Title: SCO4877 (Uncharacterized protein), Streptomyces coelicolor

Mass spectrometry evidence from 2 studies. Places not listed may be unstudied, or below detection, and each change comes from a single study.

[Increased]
• mycelium of Streptomyces coelicolor M145 from batch fermentations | 41 h vs 29 h after inoculation (after vs before phosphate depletion) | quantified only in M145 41 h (n=3)
• mycelium of Streptomyces coelicolor M1152 from batch fermentations | 65 h vs 33 h after inoculation (after vs before phosphate depletion) | quantified only in M1152 65 h (n=3)

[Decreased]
• Streptomyces coelicolor colonies grown on SFM agar | strain 2H1I vs wild type | quantified only in Wild type (n=3)